# YIM1 Yim1p in Candida albicans

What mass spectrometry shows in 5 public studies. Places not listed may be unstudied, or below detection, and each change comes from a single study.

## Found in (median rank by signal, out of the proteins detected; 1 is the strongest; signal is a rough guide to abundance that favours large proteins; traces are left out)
cultured cells | no. 720 of 3600 (3 studies, 510 to 1400)
bone marrow-derived macrophages (Mus musculus with Candida albicans) | no. 2000 of 9300 (1 study)

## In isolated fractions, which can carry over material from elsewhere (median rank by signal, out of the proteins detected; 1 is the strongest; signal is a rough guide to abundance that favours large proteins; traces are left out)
cultured cells, mitochondria | no. 240 of 2000 (1 study)

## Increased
Lee medium vs YNB minimal medium, in Candida albicans SC5314 cells: 2.1-fold (n=4)